Title: VIT_12s0059g00770 (L-ascorbate oxidase-like), Vitis vinifera [D7TE88]

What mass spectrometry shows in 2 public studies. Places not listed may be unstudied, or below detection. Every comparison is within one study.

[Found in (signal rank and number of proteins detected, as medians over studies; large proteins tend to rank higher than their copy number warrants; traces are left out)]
  leaf petiole (Vitis vinifera with Grapevine red blotch virus)  rank 1200 of 4000 (1 study)
  leaf petiole  rank 1300 of 3900 (1 study)

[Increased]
  berry mesocarp of Niagara Rosada grapevine | veraison vs pre-veraison | 2.5× (n=3)

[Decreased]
  berry mesocarp of Niagara Rosada grapevine | post-veraison vs veraison | 2.1× (n=3)